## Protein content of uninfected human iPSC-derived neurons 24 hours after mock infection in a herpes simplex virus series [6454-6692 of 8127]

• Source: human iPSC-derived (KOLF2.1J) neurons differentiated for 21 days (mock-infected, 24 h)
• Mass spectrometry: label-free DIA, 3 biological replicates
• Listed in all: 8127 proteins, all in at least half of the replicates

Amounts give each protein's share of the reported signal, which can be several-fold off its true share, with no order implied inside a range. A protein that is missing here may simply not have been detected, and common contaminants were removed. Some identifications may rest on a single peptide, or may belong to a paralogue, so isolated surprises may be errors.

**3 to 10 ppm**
Gene name	Matched species
ACHE	Homo sapiens
ADAM12	Homo sapiens
ADPRM	Homo sapiens
AFTPH	Homo sapiens
AMACR	Homo sapiens
ANAPC10	Homo sapiens
APH1B	Homo sapiens
ARHGEF6	Homo sapiens
ARRDC1	Homo sapiens
ATG12	Homo sapiens
ATR	Homo sapiens
B3GALT1	Homo sapiens
B4GALNT4	Homo sapiens
BACH1	Homo sapiens
BAD	Homo sapiens
BALF5	Epstein-Barr virus
BBS1	Homo sapiens
BCL2	Homo sapiens
BICD2	Homo sapiens
BID	Homo sapiens
BRINP1	Homo sapiens
CACNG8	Homo sapiens
CANT1	Homo sapiens
CARD8	Homo sapiens
CASD1	Homo sapiens
CASKIN2	Homo sapiens
CCNL2	Homo sapiens
CDIP1	Homo sapiens
CDK4	Homo sapiens
CEP120	Homo sapiens
CEP76	Homo sapiens
CHD6	Homo sapiens
CHRNB3	Homo sapiens
CIP2A	Homo sapiens
COX6A1	Homo sapiens
CPNE2	Homo sapiens
CRISPLD1	Homo sapiens
CRTC3	Homo sapiens
DCAF11	Homo sapiens
DCAF6	Homo sapiens
DENND4A	Homo sapiens
DET1	Homo sapiens
DIPK2A	Homo sapiens
DNAJB14	Homo sapiens
DSP	Homo sapiens
DSTYK	Homo sapiens
DUSP11	Homo sapiens
DUSP22	Homo sapiens
DYNC2I2	Homo sapiens
EDRF1	Homo sapiens
EEF1AKMT2	Homo sapiens
EFNA5	Homo sapiens
ELP6	Homo sapiens
ENTPD5	Homo sapiens
ERAL1	Homo sapiens
ERCC5	Homo sapiens
EYA1	Homo sapiens
EYA3	Homo sapiens
FBXO4	Homo sapiens
FHDC1	Homo sapiens
FHOD3	Homo sapiens
FRMPD4	Homo sapiens
GALM	Homo sapiens
GDF6	Homo sapiens
GGA2	Homo sapiens
GID8	Homo sapiens
GIGYF1	Homo sapiens
GJC1	Homo sapiens
GK2	Homo sapiens
GNA12	Homo sapiens
GNG4	Homo sapiens
GORASP1	Homo sapiens
GPC4	Homo sapiens
GPN3	Homo sapiens
GTDC1	Homo sapiens
HDAC11	Homo sapiens
HELZ2	Homo sapiens
HEXD	Homo sapiens
HGH1	Homo sapiens
HIC2	Homo sapiens
HOOK1	Homo sapiens
HTD2	Homo sapiens
HYAL2	Homo sapiens
IKBIP	Homo sapiens
ING2	Homo sapiens
ISCA2	Homo sapiens
ITGB1BP1	Homo sapiens
KAT8	Homo sapiens
KCTD1	Homo sapiens
KCTD5	Homo sapiens
KIF11	Homo sapiens
KIF15	Homo sapiens
KIF2C	Homo sapiens
KMT2A	Homo sapiens
KMT2D	Homo sapiens
KNOP1	Homo sapiens
KNTC1	Homo sapiens
KPTN	Homo sapiens
LARGE1	Homo sapiens
LENG8	Homo sapiens
LGI4	Homo sapiens
LIMCH1	Homo sapiens
LPL	Homo sapiens
LRRC4C	Homo sapiens
LSM10	Homo sapiens
MARCHF11	Homo sapiens
MED6	Homo sapiens
METTL2A/METTL2B	Homo sapiens
MFAP2	Homo sapiens
MGAT4B	Homo sapiens
MGMT	Homo sapiens
MGST2	Homo sapiens
MIA2/CTAGE1	Homo sapiens
MINDY2	Homo sapiens
MNAT1	Homo sapiens
MPHOSPH6	Homo sapiens
MRPL50	Homo sapiens
MSL2	Homo sapiens
MTFMT	Homo sapiens
NAAA	Homo sapiens
NECAB1	Homo sapiens
NFX1	Homo sapiens
NKTR	Homo sapiens
NOA1	Homo sapiens
NOM1	Homo sapiens
NXPH2/NXPH1	Homo sapiens
P4HA2	Homo sapiens
PAQR4	Homo sapiens
PCDH17	Homo sapiens
PCDHA4	Homo sapiens
PCNT	Homo sapiens
PCNX3	Homo sapiens
PCSK1N	Homo sapiens
PDLIM7	Homo sapiens
PDSS2	Homo sapiens
PELI1	Homo sapiens
PEMT	Homo sapiens
PHF10	Homo sapiens
PHLDA3	Homo sapiens
PIGL	Homo sapiens
PIGX	Homo sapiens
PIK3R3	Homo sapiens
PLPP1	Homo sapiens
PLPPR2	Homo sapiens
PLXNC1	Homo sapiens
POLA1	Homo sapiens
POLR2D	Homo sapiens
PPEF1	Homo sapiens
PRKD1	Homo sapiens
PRR12	Homo sapiens
PTPN21	Homo sapiens
PTPRR	Homo sapiens
QPCT	Homo sapiens
R3HDM1	Homo sapiens
RAB34	Homo sapiens
RALGDS	Homo sapiens
RBM7	Homo sapiens
RCCD1	Homo sapiens
REPIN1	Homo sapiens
RGMB	Homo sapiens
RGP1	Homo sapiens
RGS19	Homo sapiens
RGS6	Homo sapiens
RHOG	Homo sapiens
RNF113B/RNF113A	Homo sapiens
RNF121/RNF175	Homo sapiens
RPIA	Homo sapiens
RPL37	Homo sapiens
RPP21	Homo sapiens
RPS6KA6	Homo sapiens
RTN4R	Homo sapiens
S100A11	Homo sapiens
SDC1	Homo sapiens
SDC3	Homo sapiens
SERPINF1	Homo sapiens
SHANK3	Homo sapiens
SHCBP1	Homo sapiens
SHISA6	Homo sapiens
SHMT1	Homo sapiens
SKP2	Homo sapiens
SLC26A6	Homo sapiens
SLC35G2	Homo sapiens
SLC43A2	Homo sapiens
SLC45A4	Homo sapiens
SLC9B2	Homo sapiens
SLITRK4	Homo sapiens
SNX25	Homo sapiens
SOWAHC	Homo sapiens
SPATA33	Homo sapiens
SPOUT1	Homo sapiens
SPRY2	Homo sapiens
STOML1	Homo sapiens
SUDS3	Homo sapiens
SYAP1	Homo sapiens
SYBU	Homo sapiens
TAB2	Homo sapiens
TAF6	Homo sapiens
TAX1BP1	Homo sapiens
TBC1D2B	Homo sapiens
TCN2	Homo sapiens
TDRD3	Homo sapiens
TENT4B	Homo sapiens
THAP4	Homo sapiens
TK1	Homo sapiens
TMEM151B	Homo sapiens
TMEM161B	Homo sapiens
TMEM178A	Homo sapiens
TMEM260	Homo sapiens
TNK2	Homo sapiens
TONSL	Homo sapiens
TRAK1	Homo sapiens
TRIP10	Homo sapiens
TRIP11	Homo sapiens
TRMT61B	Homo sapiens
TRPM3	Homo sapiens
TSC22D4	Homo sapiens
TSPO	Homo sapiens
TTC38	Homo sapiens
TTC39A	Homo sapiens
TTC4	Homo sapiens
TUBA8	Homo sapiens
UBAP2	Homo sapiens
UBN2	Homo sapiens
ULK2	Homo sapiens
USP20	Homo sapiens
VEZF1	Homo sapiens
VPS13B	Homo sapiens
WASHC2C	Homo sapiens
WDR17	Homo sapiens
WDTC1	Homo sapiens
WSB2	Homo sapiens
WWOX	Homo sapiens
YEATS2	Homo sapiens
ZFC3H1	Homo sapiens
ZFYVE27	Homo sapiens
ZNF24	Homo sapiens
ZNF330	Homo sapiens
ZNF358	Homo sapiens
ZNFX1	Homo sapiens